Title: Microtubule associated protein SPM1 (TGGT1_263520) in Toxoplasma gondii

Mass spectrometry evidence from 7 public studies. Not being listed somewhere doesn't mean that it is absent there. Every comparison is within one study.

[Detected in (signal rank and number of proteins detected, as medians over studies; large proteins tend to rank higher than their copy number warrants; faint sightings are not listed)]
- tachyzoites | no. 340 of 4400 (3 studies, 230 to 460)
- cultured cells | no. 420 of 2600 (1 study)

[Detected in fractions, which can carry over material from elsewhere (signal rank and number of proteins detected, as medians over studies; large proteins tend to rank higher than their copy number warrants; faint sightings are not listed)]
- tachyzoites, cytoskeleton | no. 110 of 980 (1 study)

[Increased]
- cultured human cells; Toxoplasma gondii infection vs uninfected: quantified only in infected (n=6)

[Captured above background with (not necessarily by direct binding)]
- streptavidin pull-downs from Toxoplasma gondii RH tachyzoites grown in human fibroblasts; FRM1-TurboID biotinylation vs parental strain without TurboID: quantified only in FRM1-TurboID (n=3)